## Tubulin beta chain (TUBB6) in Sus scrofa

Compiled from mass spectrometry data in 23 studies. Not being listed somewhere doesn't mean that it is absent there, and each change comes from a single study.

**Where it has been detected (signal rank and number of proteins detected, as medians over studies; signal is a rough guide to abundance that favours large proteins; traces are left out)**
caudate nucleus | no. 22 of 5100 (1 study)
cerebral cortex | no. 39 of 4600 (1 study)
distal colon | no. 43 of 3200 (1 study)
stomach pylorus | no. 54 of 3000 (1 study)
cecum | no. 60 of 3500 (1 study)
duodenum | no. 61 of 3500 (1 study)
proximal colon | no. 62 of 3500 (1 study)
jejunum | no. 76 of 3500 (1 study)
stomach fundus | no. 66 of 2400 (1 study)
ileum | no. 110 of 3300 (1 study)
heart | no. 170 of 2400 (1 study)
artery | no. 280 of 2100 (1 study)
liver | no. 580 of 5600 (1 study)
longissimus dorsi muscle | no. 620 of 5100 (1 study)
lung lower lobe | no. 650 of 3200 (1 study)
lung upper lobe | no. 640 of 2900 (1 study)
endometrium | no. 1100 of 5100 (1 study)
lung | no. 1100 of 4600 (1 study)
pancreatic ductal organoids | no. 1500 of 8300 (1 study)
breast | no. 770 of 2200 (1 study)
jejunum (Sus scrofa domesticus with Porcine epidemic diarrhea virus) | no. 640 of 1300 (1 study)
lung | no. 1200 of 4200 (2 studies, 850 to 1500)
jejunum | no. 690 of 1300 (1 study)
airway leukocytes | no. 980 of 2400 (1 study)
pancreas | no. 1800 of 6500 (2 studies, 1200 to 2500)
anterior pituitary cells | no. 2100 of 6400 (1 study)
peripheral blood mononuclear cells | no. 1500 of 2800 (1 study)
vocal fold | no. 1100 of 1600 (1 study)
kidney | no. 1700 of 3300 (1 study)
granulosa cells | no. 1800 of 3700 (2 studies, 1500 to 2100)

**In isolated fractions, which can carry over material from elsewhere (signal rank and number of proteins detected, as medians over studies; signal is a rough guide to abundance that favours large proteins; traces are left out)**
stomach, extracellular matrix | no. 160 of 560 (1 study)
breast, decellularized extracellular matrix | no. 330 of 1300 (1 study)
artery, decellularized extracellular matrix | no. 590 of 2400 (1 study)

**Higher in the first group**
skeletal muscle (tibialis cranialis) of 3.5-month-old pigs | Duchenne muscular dystrophy model (DMD exon 52 deletion) vs wild type | 1.6-fold (n=3)

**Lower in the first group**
longissimus dorsi muscle of large-body Lijiang pigs | 6 months vs 0 months old, large-body Lijiang pigs | 2.6-fold (n=3)
longissimus dorsi muscle of small-body Lijiang pigs | 6 months vs 0 months old, small-body Lijiang pigs | 1.9-fold (n=3)